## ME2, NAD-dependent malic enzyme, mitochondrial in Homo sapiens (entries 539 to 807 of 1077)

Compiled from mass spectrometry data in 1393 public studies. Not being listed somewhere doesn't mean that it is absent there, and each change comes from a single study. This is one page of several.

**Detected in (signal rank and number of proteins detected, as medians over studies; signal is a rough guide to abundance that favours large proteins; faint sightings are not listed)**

honeycomb cyst airway | no. 1200 of 3500 (1 study)
iPSC-derived neuronal cells | no. 1700 of 7600 (1 study)
fibroblasts (Homo sapiens with Murine respirovirus) | no. 1700 of 7300 (1 study)
2102Ep cells | no. 1100 of 3200 (1 study)
cytotrophoblast progenitor cells | no. 1100 of 2900 (1 study)
SK-N-BE(2)-C cells | no. 1400 of 4700 (1 study)
epidermal keratinocytes | no. 1200 of 3400 (2 studies, 1100 to 1300)
LX-2 cells | no. 1700 of 7300 (2 studies, 1300 to 2100)
MNT-1 cells | no. 1500 of 5800 (2 studies, 810 to 2300)
LGG275 astrocytoma cells | no. 1500 of 5300 (1 study)
epidermis | no. 1000 of 2400 (2 studies, 820 to 1200)
brown adipocytes | no. 1100 of 3100 (1 study)
naive pluripotent stem cells | no. 1300 of 4300 (1 study)
skin mast cells | no. 1100 of 2900 (1 study)
iPSC-derived skeletal muscle cells | no. 700 of 1200 (1 study)
myotubes | no. 1000 of 2500 (3 studies, 960 to 1700)
CHP-212 cells | no. 900 of 1900 (1 study)
pluripotent stem cell-derived neurons | no. 1300 of 4100 (1 study)
umbilical vein endothelial cells | no. 1500 of 5400 (5 studies, 1000 to 2200)
HaCaT cells (Homo sapiens with Human alphaherpesvirus 1) | no. 1600 of 5800 (1 study)
22Rv1 cells | no. 1500 of 5100 (9 studies, middle half 910 to 1700)
1411H cells | no. 940 of 2100 (1 study)
SW48 cells | no. 1200 of 3400 (1 study)
HK-2 cells (Homo sapiens with Severe acute respiratory syndrome coronavirus 2) | no. 1400 of 4300 (1 study)
kidney cortex | no. 1400 of 4600 (2 studies)
podocytes | no. 1100 of 2700 (2 studies, 880 to 1300)
meninges | no. 1100 of 2800 (2 studies, 850 to 1300)
lung | no. 1200 of 3200 (10 studies, middle half 850 to 1600)
RMG-1 cells | no. 1000 of 2500 (1 study)
skeletal muscle fibers | no. 1000 of 2400 (3 studies, 810 to 1100)
SNU-387 cells | no. 1700 of 6300 (2 studies, 1500 to 1800)
U-87 MG cells | no. 1500 of 5200 (4 studies, 620 to 2300)
Flp-In 293 cells | no. 1800 of 7700 (1 study)
neural stem cell spheroids | no. 1100 of 2600 (1 study)
white matter | no. 1300 of 3600 (3 studies, 910 to 1300)
urinary bladder | no. 1400 of 4600 (1 study)
Capan-2 cells | no. 1500 of 4900 (1 study)
amniotic fluid cells | no. 990 of 2200 (2 studies, 820 to 1200)
A375R cells | no. 1600 of 5600 (1 study)
oral squamous cell carcinoma | no. 1400 of 4600 (1 study)
H1688 cells | no. 980 of 2200 (1 study)
KURAMOCHI cells | no. 1500 of 5100 (1 study)
osteoblasts | no. 1800 of 7100 (1 study)
HMEC-1 cells | no. 1200 of 3300 (1 study)
hTERT-BJ-5ta fibroblasts | no. 1000 of 2300 (1 study)
frontal lobe | no. 1200 of 3000 (1 study)
subcutaneous adipose tissue | no. 1200 of 3100 (4 studies, 880 to 2100)
HBEC3-KT cells | no. 1400 of 4600 (1 study)
fibroblasts | no. 1800 of 6800 (5 studies, 980 to 2100)
Panc 10.05 cells | no. 1600 of 5500 (1 study)
HepAD38 cells | no. 1400 of 4400 (1 study)
dermis | no. 1100 of 2500 (2 studies, 830 to 1300)
adipose tissue mast cells | no. 1200 of 3000 (1 study)
bone marrow mesenchymal progenitor cells | no. 1300 of 3500 (1 study)
distal colon | no. 860 of 1600 (1 study)
trophectoderm stem cells | no. 1200 of 3000 (1 study)
SiHa cells (Homo sapiens with Human papillomavirus type 16) | no. 1400 of 3900 (1 study)
bile duct | no. 1500 of 4600 (1 study)
cardiac organoids | no. 1600 of 5200 (2 studies)
iPSC-derived retinal pigment epithelium | no. 1900 of 7600 (1 study)
placenta | no. 1100 of 2500 (1 study)
mitral valve | no. 1200 of 3000 (1 study)
PANC-1 and stellate cell co-culture | no. 1000 of 2000 (1 study)
muscle-tendon tissue | no. 1200 of 3000 (1 study)
MKN cells | no. 1100 of 2200 (1 study)
NCI-H1568 cells | no. 1900 of 7200 (1 study)
KM12L4a cells | no. 1700 of 5600 (1 study)
AGS cells | no. 1600 of 5300 (3 studies, 1300 to 1900)
KGN cells | no. 1400 of 4100 (3 studies, 1100 to 1800)
Caco-2 cells (Homo sapiens with Severe acute respiratory syndrome coronavirus 2) | no. 1600 of 5200 (3 studies, 1400 to 1700)
N/TERT keratinocytes | no. 1600 of 4700 (1 study)
carotid artery | no. 1100 of 2200 (1 study)
mesenchymal stem cells | no. 1600 of 4800 (4 studies, 800 to 2200)
placental villi | no. 1300 of 3200 (1 study)
liver microtissues | no. 830 of 1300 (1 study)
LM3 cells | no. 1700 of 5300 (1 study)
SW620 cells | no. 1900 of 6800 (3 studies, 1600 to 1900)
NCI-H1650 cells | no. 1300 of 3300 (1 study)
UT-7 cells | no. 1700 of 5900 (1 study)
iris | no. 1200 of 2800 (1 study)
Huh-7 Lunet cells | no. 1200 of 2700 (1 study)
lung microvascular endothelial cells | no. 1600 of 4600 (1 study)
HEK293A cells | no. 1500 of 4400 (1 study)
skeletal muscle | no. 1100 of 2100 (14 studies, middle half 860 to 1200)
differentiated SH-SY5Y cells | no. 840 of 1300 (1 study)
myoblasts | no. 1000 of 2000 (1 study)
olfactory bulb | no. 1300 of 3000 (2 studies, 990 to 1600)
premotor cortex | no. 1400 of 3700 (1 study)
BEAS-2B cells | no. 1700 of 5200 (2 studies)
HK-2 cells | no. 1600 of 4600 (2 studies, 1400 to 1700)
ovarian clear cell carcinoma cells | no. 1800 of 6100 (1 study)
dorsolateral prefrontal cortex | no. 1200 of 2800 (1 study)
temporal cortex | no. 1600 of 4800 (2 studies, 1500 to 1800)
A549-ACE2 cells | no. 1800 of 5700 (3 studies, 1200 to 1900)
anus | no. 1200 of 2600 (1 study)
kidney tubules | no. 1700 of 5000 (1 study)
786-O cells | no. 810 of 1200 (2 studies, 130 to 1500)
pheochromocytoma cells | no. 1400 of 3600 (1 study)
fibroblastic foci | no. 1200 of 2700 (1 study)
H1975 cells | no. 1300 of 3000 (1 study)
intervertebral disc | no. 880 of 1400 (1 study)
diffuse intrinsic pontine glioma cells | no. 1200 of 2600 (1 study)
KM12 cells | no. 1800 of 5500 (2 studies, 1100 to 2400)
MDA-MB-415 cells | no. 1500 of 4000 (1 study)
ACHN cells | no. 1400 of 3400 (1 study)
patient-derived glioblastoma cells | no. 1500 of 4100 (1 study)
HPAF-II cells | no. 1500 of 3800 (2 studies, 1400 to 1600)
placental villi (Homo sapiens with Zika virus) | no. 1400 of 3200 (1 study)
embryoid bodies | no. 2000 of 7200 (1 study)
lung alveoli | no. 990 of 1700 (1 study)
PC-3 cells | no. 1800 of 5800 (10 studies, middle half 1400 to 2000)
lung adenocarcinoma cells | no. 1800 of 5600 (3 studies, 480 to 2100)
iPSC-derived midbrain progenitor cells | no. 2000 of 6700 (1 study)
RPTEC/TERT1 cells | no. 1400 of 3300 (2 studies)
NIH:OVCAR-3 cells | no. 1700 of 4900 (1 study)
mature scar | no. 920 of 1400 (1 study)
nasal epithelium ALI culture (Homo sapiens with Severe acute respiratory syndrome coronavirus 2) | no. 1600 of 4300 (1 study)
occipital cortex | no. 1500 of 3800 (1 study)
WPMY-1 cells | no. 1400 of 3100 (1 study)
HFF cells infected with parasites (Toxoplasma gondii with Homo sapiens) | no. 1600 of 4000 (1 study)
A549-ACE2 cells (Homo sapiens with Severe acute respiratory syndrome coronavirus 2) | no. 1900 of 5700 (3 studies, 1200 to 1900)
T47D cells | no. 1800 of 5200 (6 studies, 770 to 3300)
ECRF24 cells | no. 1400 of 3300 (1 study)
Expi293F cells | no. 1400 of 3400 (1 study)
PC-3 and PC-3M cells | no. 1300 of 2600 (1 study)
A549-ACE2 cells (Homo sapiens with Severe acute respiratory syndrome-related coronavirus) | no. 1900 of 5700 (1 study)
pancreatic tumor epithelium | no. 1400 of 3200 (1 study)
Tig120 fibroblasts | no. 1500 of 3500 (1 study)
parietal cortex | no. 1500 of 3700 (1 study)
BT-20 cells | no. 1900 of 6000 (2 studies, 1700 to 2200)
synovial membrane | no. 2100 of 7000 (1 study)
A549 cells (Homo sapiens with Severe acute respiratory syndrome coronavirus 2) | no. 1600 of 4100 (4 studies, 1300 to 1900)
pancreatic tumor stroma | no. 1100 of 1900 (1 study)
LNCaP-abl cells | no. 1100 of 1900 (1 study)
HepG2 cells | no. 1900 of 5800 (21 studies, middle half 1200 to 2200)
pancreatic stroma | no. 1800 of 5300 (1 study)
H4 neuroglioma cells | no. 1500 of 3500 (1 study)
H1944 cells | no. 1300 of 2700 (1 study)
type 1 skeletal muscle fibers | no. 1100 of 1900 (1 study)
neuroblastoma cells | no. 1200 of 2300 (2 studies, 550 to 1900)
K562 cells | no. 2000 of 6100 (21 studies, middle half 1600 to 2300)
HPDE cells | no. 1300 of 2500 (1 study)
liver | no. 1800 of 4800 (17 studies, middle half 1500 to 1900)
HEL cells | no. 1900 of 5500 (1 study)
DU145 cells | no. 2000 of 6200 (2 studies, 1900 to 2100)
cultured breast cell line | no. 2100 of 6900 (1 study)
RCC4 cells | no. 2100 of 6300 (1 study)
nasal epithelium ALI culture | no. 1700 of 4300 (1 study)
MDA-MB-231-LM2 cells | no. 1900 of 5600 (1 study)
amygdala | no. 1100 of 1700 (1 study)
air-liquid interface bronchial epithelial cultures (Homo sapiens with Rhinovirus C) | no. 1100 of 1900 (1 study)
SCC13 cells | no. 1700 of 4400 (1 study)
ABC-1 cells | no. 1500 of 3300 (1 study)
mural thrombus | no. 1100 of 1700 (1 study)
trigeminal ganglion | no. 1200 of 2300 (1 study)
PL45 cells | no. 1300 of 2500 (1 study)
pancreatic β-like cell spheroids | no. 1300 of 2400 (1 study)
luminal progenitor cells | no. 2000 of 5800 (1 study)
A-498 cells | no. 1900 of 5300 (2 studies, 1800 to 2000)
OMM2.5 cells | no. 1500 of 3400 (1 study)
HFFF-TERT fibroblasts | no. 2200 of 6900 (2 studies, 2100 to 2300)
HFFF-TERT fibroblasts (Homo sapiens with Vaccinia virus) | no. 2200 of 6900 (2 studies, 2100 to 2300)
MDA-MB-231 cells | no. 1800 of 4700 (33 studies, middle half 1200 to 2200)
hTERT RPE-1 cells | no. 2200 of 7100 (3 studies, 1300 to 2300)
RPE1 cells | no. 1600 of 3800 (4 studies, 1400 to 1900)
iPSC-derived cardiomyocyte differentiation culture | no. 1800 of 4400 (1 study)
NLF cells | no. 1600 of 3600 (1 study)
bronchial epithelial cells (Homo sapiens with Severe acute respiratory syndrome-related coronavirus) | no. 2000 of 5400 (1 study)
motor cortex | no. 1500 of 3000 (1 study)
cerebellar cortex | no. 1000 of 1500 (1 study)
HCT-15 cells | no. 2000 of 5900 (2 studies, 1300 to 2800)
olfactory neuroepithelial cells | no. 1400 of 2900 (1 study)
SUIT-2 cells | no. 1300 of 2500 (1 study)
PNT1A cells | no. 2000 of 5300 (1 study)
VL-17A cells | no. 2100 of 6100 (1 study)
bronchial epithelial cells | no. 1600 of 3600 (2 studies, 1200 to 2000)
oral squamous cell carcinoma tissue | no. 1100 of 1700 (1 study)
BJ-5ta cells | no. 2200 of 6400 (1 study)
Caki-1 cells | no. 1400 of 2800 (2 studies, 900 to 2000)
ChiPS4 cells | no. 1700 of 3900 (1 study)
HFFF-TERT fibroblasts (Homo sapiens with human cytomegalovirus) | no. 2100 of 5800 (1 study)
articular chondrocytes | no. 2300 of 7200 (1 study)
KBM-7 cells | no. 2400 of 7500 (1 study)
SW480 cells | no. 2200 of 6700 (8 studies, middle half 1800 to 2400)
SW480 and SW620 cells | no. 1700 of 3700 (1 study)
retinal pigment epithelium | no. 2300 of 7100 (1 study)
AsPC-1 cells | no. 2000 of 5300 (2 studies, 1800 to 2300)
NUGC-4 cells | no. 1300 of 2300 (1 study)
prostate | no. 1400 of 2500 (3 studies, 470 to 1400)
hepatocyte spheroids | no. 1600 of 3100 (2 studies, 1500 to 1700)
bronchial epithelial cells (Homo sapiens with Severe acute respiratory syndrome coronavirus 2) | no. 2100 of 5400 (1 study)
pluripotent stem cells | no. 2100 of 5600 (1 study)
OE33 cells | no. 1900 of 4600 (2 studies, 1700 to 2100)
small airway | no. 1500 of 2600 (1 study)
aortic valve | no. 1800 of 3800 (1 study)
exocrine pancreas parenchyma | no. 1400 of 2500 (1 study)
CaOV3 cells | no. 2000 of 5000 (1 study)
cardiac fibroblasts | no. 1600 of 3200 (2 studies, 1100 to 2100)
SUIT-2.028 cells | no. 1200 of 1700 (1 study)
WI-38 cells | no. 1400 of 2500 (1 study)
1BR3-hTERT cells | no. 2500 of 7400 (1 study)
Caco-2 cells | no. 2100 of 5200 (5 studies, 1500 to 2800)
head and neck squamous cell carcinoma tumor | no. 2800 of 9200 (1 study)
foreskin fibroblasts | no. 2100 of 5100 (2 studies, 1100 to 3100)
teratoma | no. 1700 of 3400 (1 study)
thyroid | no. 1300 of 2000 (2 studies, 1300 to 1400)
seminal vesicle | no. 1300 of 1800 (1 study)
MD55A3 cells | no. 2600 of 7700 (1 study)
appendix | no. 1300 of 2000 (1 study)
RD cells (Homo sapiens with Enterovirus A71) | no. 1500 of 2600 (1 study)
visceral adipose tissue | no. 1400 of 2300 (3 studies, 1100 to 1400)
dental pulp stem cells | no. 2000 of 4400 (1 study)
type 2 skeletal muscle fibers | no. 1300 of 1900 (1 study)
dermal fibroblasts | no. 2300 of 5700 (9 studies, middle half 1800 to 2700)
lymph node | no. 1400 of 2000 (1 study)
PSN1 cells | no. 2900 of 8900 (1 study)
spleen | no. 1700 of 3200 (1 study)
primary hepatocytes | no. 2300 of 5400 (2 studies, 2000 to 2500)
temporal lobe | no. 1900 of 3800 (1 study)
skin | no. 2000 of 4200 (6 studies, 1300 to 2500)
femoral artery | no. 1900 of 3600 (1 study)
HPAC cells | no. 2400 of 6100 (1 study)
DAOY cells | no. 2400 of 5900 (2 studies, 1400 to 3400)
EBC-1 cells | no. 2600 of 7100 (1 study)
mammary xenograft tumor (Homo sapiens with Mus musculus) | no. 2800 of 8100 (1 study)
trophoblast stem cells | no. 2300 of 5200 (2 studies, 1300 to 3200)
LPS141 cells | no. 2600 of 6600 (1 study)
MKN45 cells | no. 1600 of 2400 (1 study)
hepatocytes | no. 2200 of 4600 (4 studies, 1800 to 2500)
uterine fluid | no. 1600 of 2400 (1 study)
skin fibroblasts | no. 2100 of 4300 (8 studies, middle half 1700 to 2400)
olfactory mucosa | no. 1900 of 3300 (1 study)
blood | no. 1900 of 3400 (1 study)
Ishikawa cells | no. 2400 of 5400 (2 studies, 2000 to 2800)
Caki-2 cells | no. 1900 of 3300 (1 study)
aortic smooth muscle cells | no. 2400 of 5300 (1 study)
MCF-7 cells | no. 2700 of 6400 (17 studies, middle half 2300 to 2800)
A1847 cells | no. 2200 of 4400 (1 study)
intracellular in epithelial cells (Pseudomonas aeruginosa with Homo sapiens) | no. 2200 of 4200 (1 study)
alveolar type 2 epithelial cells | no. 1700 of 2600 (1 study)
AC16 cells (Homo sapiens with Severe acute respiratory syndrome coronavirus 2) | no. 2300 of 4400 (1 study)
MFM223 and MDA-MB-231 cells | no. 2900 of 6900 (1 study)
EGI-1 cells | no. 2600 of 5800 (1 study)
OE19 cells | no. 2000 of 3200 (1 study)
SK-HEP-1 cells | no. 2100 of 3600 (1 study)
trophectoderm-like cells | no. 3200 of 8600 (1 study)
BeWo b30 cells | no. 2200 of 4000 (1 study)
SCC61 cells | no. 2000 of 3300 (1 study)
kidney organoids | no. 2200 of 3800 (2 studies, 2000 to 2400)
pancreatic ductal adenocarcinoma xenograft (Homo sapiens with Mus musculus) | no. 1900 of 2800 (1 study)
anterior lens capsule | no. 2700 of 5500 (1 study)
adipose-derived stem cells | no. 2000 of 3100 (1 study)
MCF7 and T47D cells | no. 3100 of 7400 (1 study)
OVCAR-8 cells | no. 2900 of 6300 (2 studies, 2600 to 3300)
HCC1937 cells | no. 2400 of 4100 (1 study)
coronary artery smooth muscle cells | no. 2200 of 3600 (2 studies, 2100 to 2400)
LNCaP AI cells | no. 3100 of 6700 (1 study)
CHME3 cells | no. 2400 of 3800 (1 study)
myoblasts (Homo sapiens with Zika virus) | no. 2200 of 3300 (1 study)
MO3.13 cells | no. 2200 of 3100 (1 study)
meibomian gland carcinoma cells | no. 2400 of 3800 (1 study)
OECM-1 cells | no. 3300 of 6700 (1 study)
mesangial cells | no. 3400 of 6800 (1 study)
telencephalic organoids | no. 3600 of 5900 (1 study)
LM2 cells | no. 4600 of 7400 (1 study)
TIG-3 cells | no. 4500 of 6700 (1 study)
KM12C cells | no. 4700 of 6800 (1 study)

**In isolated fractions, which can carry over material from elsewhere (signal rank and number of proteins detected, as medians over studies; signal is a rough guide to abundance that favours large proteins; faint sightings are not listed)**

SH-SY5Y cells, mitochondria | no. 81 of 3000 (1 study)
HAP1 cells, mitochondria | no. 82 of 2700 (1 study)